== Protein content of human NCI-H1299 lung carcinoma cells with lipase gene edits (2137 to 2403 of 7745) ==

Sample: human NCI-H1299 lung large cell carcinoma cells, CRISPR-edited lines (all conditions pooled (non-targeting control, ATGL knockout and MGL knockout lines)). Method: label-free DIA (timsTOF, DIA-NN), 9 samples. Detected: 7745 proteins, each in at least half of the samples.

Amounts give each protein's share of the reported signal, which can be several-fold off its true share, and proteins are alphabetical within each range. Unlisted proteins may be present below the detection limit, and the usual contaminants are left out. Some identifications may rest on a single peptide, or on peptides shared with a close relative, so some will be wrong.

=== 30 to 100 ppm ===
AAK1 [Q2M2I8]; ABR [Q12979]; ABRAXAS2 [Q15018]; ACY1 [Q03154]; ADISSP [Q9GZN8]; AHCYL1 [O43865]; ALG2 [Q9H553]; ALG5 [Q9Y673]; ANKHD1 [Q8IWZ3]; APIP [Q96GX9]; ARF6 [P62330].
ARMC1 [Q9NVT9]; ATG7 [O95352]; ATP6V0D1 [P61421]; ATP6V1B2 [P21281]; ATXN2 [Q99700]; AVEN [Q9NQS1]; BASP1 [P80723]; BNIP1 [Q12981]; C12orf57 [Q99622]; CAVIN2 [O95810]; CCDC22 [O60826].
CCDC43 [Q96MW1]; CD9 [P21926]; CDC73 [Q6P1J9]; CDK11B [P21127]; CEBPZ [Q03701]; CERS2 [Q96G23]; CHD4 [Q14839]; CHERP [Q8IWX8]; CHMP3 [Q9Y3E7]; CIRBP [Q14011]; COA3 [Q9Y2R0].
COMMD2 [Q86X83]; COMMD8 [Q9NX08]; COX6B1 [P14854]; COX7A2L [O14548]; CPD [O75976]; CPOX [P36551]; CRYBG1 [Q9Y4K1]; CSK [P41240]; CUL1 [Q13616]; DCTN4 [Q9UJW0]; DCUN1D5 [Q9BTE7].
DDI2 [Q5TDH0]; DDX19A [Q9NUU7]; DDX24 [Q9GZR7]; DDX31 [Q9H8H2]; DDX49 [Q9Y6V7]; DDX54 [Q8TDD1]; DNAJC17 [Q9NVM6]; DNAJC19 [Q96DA6]; DOHH [Q9BU89]; DTD1 [Q8TEA8]; EEA1 [Q15075].
EIF2B2 [P49770]; EIF2D [P41214]; EMC7 [Q9NPA0]; ENSA [O43768]; EXOSC4 [Q9NPD3]; FBXO7 [Q9Y3I1]; FERMT2 [Q96AC1]; FHOD1 [Q9Y613]; FKBP5 [Q13451]; FLOT1 [O75955]; FRG1 [Q14331].
FXR2 [P51116]; GABARAPL2 [P60520]; GET4 [Q7L5D6]; GHITM [Q9H3K2]; GLG1 [Q92896]; GLMN [Q92990]; GNA13 [Q14344]; GNE [Q9Y223]; GNS [P15586]; GOLGA7 [Q7Z5G4]; GOPC [Q9HD26].
GPX4 [P36969]; GRAMD1C [Q8IYS0]; GSKIP [Q9P0R6]; GTF3C1 [Q12789]; GTF3C5 [Q9Y5Q8]; GUF1 [Q8N442]; H2AB2 [P0C5Z0]; HDHD2 [Q9H0R4]; HDHD5 [Q9BXW7]; HEBP1 [Q9NRV9]; HEXA [P06865].
HIKESHI [Q53FT3]; HK1 [P19367]; HLTF [Q14527]; HSPBP1 [Q9NZL4]; IARS2 [Q9NSE4]; IDH3B [O43837]; INCENP [Q9NQS7]; IST1 [P53990]; ITCH [Q96J02]; KDM2A [Q9Y2K7]; KGD4 [P82909].
KMT2C [Q8NEZ4]; LARP4B [Q92615]; LIN7C [Q9NUP9]; LPP [Q93052]; LRRC20 [Q8TCA0]; LRRC57 [Q8N9N7]; LYPLA2 [O95372]; MACF1 [Q9UPN3]; MAGEA6 [P43360]; MAP1B [P46821]; MEAK7 [Q6P9B6].
MED23 [Q9ULK4]; MEPCE [Q7L2J0]; MIEN1 [Q9BRT3]; MIX23 [Q4VC31]; MOB4 [Q9Y3A3]; MOGS [Q13724]; MRPL1 [Q9BYD6]; MRPL21 [Q7Z2W9]; MRPL3 [P09001]; MRPL43 [Q8N983]; MRPL54 [Q6P161].
MRPS15 [P82914]; MRPS25 [P82663]; MRPS5 [P82675]; MRRF [Q96E11]; MTA1 [Q13330]; MTX2 [O75431]; NCAPG [Q9BPX3]; NCDN [Q9UBB6]; NEDD4L [Q96PU5]; NEDD8 [Q15843]; NELFE [P18615].
NFATC2IP [Q8NCF5]; NHLRC2 [Q8NBF2]; NPC2 [P61916]; NRBP1 [Q9UHY1]; NUBP1 [P53384]; NUDT19 [A8MXV4]; NUP133 [Q8WUM0]; NUP210 [Q8TEM1]; NXF1 [Q9UBU9]; OGFR [Q9NZT2]; PAAF1 [Q9BRP4].
PACS1 [Q6VY07]; PAK1IP1 [Q9NWT1]; PAK4 [O96013]; PARVA [Q9NVD7]; PCYT2 [Q99447]; PELO [Q9BRX2]; PHPT1 [Q9NRX4]; PIGG [Q5H8A4]; PIK3C3 [Q8NEB9]; PLBD1 [Q6P4A8]; PLPBP [O94903].
POLE4 [Q9NR33]; POLR1E [Q9GZS1]; POLR2D [O15514]; POMP [Q9Y244]; PPFIBP1 [Q86W92]; PPIE [Q9UNP9]; PPIF [P30405]; PPIG [Q13427]; PPP2R1B [P30154]; PPP5C [P53041]; PPWD1 [Q96BP3].
PQBP1 [O60828]; PREB [Q9HCU5]; PRPF3 [O43395]; PRPF31 [Q8WWY3]; PRPS2 [P11908]; PRRC2A [P48634]; PSMD10 [O75832]; PSPH [P78330]; PTPN11 [Q06124]; PUM3 [Q15397]; PYGL [P06737].
RAB10 [P61026]; RAB23 [Q9ULC3]; RAB34 [Q9BZG1]; RABEPK [Q7Z6M1]; RABGGTA [Q92696]; RAD51C [O43502]; RANBP3 [Q9H6Z4]; RBBP9 [O75884]; RBIS [Q8N0T1]; RBM28 [Q9NW13]; RBM7 [Q9Y580].
RCN2 [Q14257]; RELA [Q04206]; RFC3 [P40938]; RHOG [P84095]; RHOXF2B/RHOXF2 [P0C7M4]; RNASEH2A [O75792]; RNF20 [Q5VTR2]; RP2 [O75695]; RPF1 [Q9H9Y2]; RPS6KA3 [P51812]; RTL8C [A6ZKI3].
SCAMP1 [O15126]; SEC24A [O95486]; SEC24B [O95487]; SFXN3 [Q9BWM7]; SGPL1 [O95470]; SGSH [P51688]; SGTB [Q96EQ0]; SHCBP1 [Q8NEM2]; SHTN1 [A0MZ66]; SKIC2 [Q15477]; SLBP [Q14493].
SLC25A11 [Q02978]; SLC25A24 [Q6NUK1]; SMARCA5 [O60264]; SMPD4 [Q9NXE4]; SMYD5 [Q6GMV2]; SNAP29 [O95721]; SNAPIN [O95295]; SPCS1 [Q9Y6A9]; SPOUT1 [Q5T280]; SRA1 [Q9HD15]; SRRM1 [Q8IYB3].
SSNA1 [O43805]; STAM [Q92783]; STAM2 [O75886]; STAU2 [Q9NUL3]; STK26 [Q9P289]; STMN2 [Q93045]; STRBP [Q96SI9]; SURF1 [Q15526]; TBC1D13 [Q9NVG8]; TBC1D4 [O60343]; TFB2M [Q9H5Q4].
THOP1 [P52888]; THUMPD3 [Q9BV44]; THYN1 [Q9P016]; TIMM8A [O60220]; TMEM115 [Q12893]; TMX2 [Q9Y320]; TNKS1BP1 [Q9C0C2]; TOM1L1 [O75674]; TOMM20 [Q15388]; TRAM1 [Q15629]; TRAPPC1 [Q9Y5R8].
TRIP10 [Q15642]; TRIR [Q9BQ61]; TRMT2A [Q8IZ69]; TRMT61A [Q96FX7]; TSG101 [Q99816]; TTC4 [O95801]; TXNL4A [P83876]; UBA3 [Q8TBC4]; UBE2G2 [P60604]; UBE3A [Q05086]; UHRF1 [Q96T88].
USP47 [Q96K76]; UTRN [P46939]; VAMP7 [P51809]; VAPB [O95292]; VKORC1 [Q9BQB6]; VPS4A [Q9UN37]; WBP2 [Q969T9]; WDR46 [O15213]; WDR5 [P61964]; WDR74 [Q6RFH5]; WIPF2 [Q8TF74].
YTHDF2 [Q9Y5A9]; ZNF326 [Q5BKZ1]; ZNF622 [Q969S3].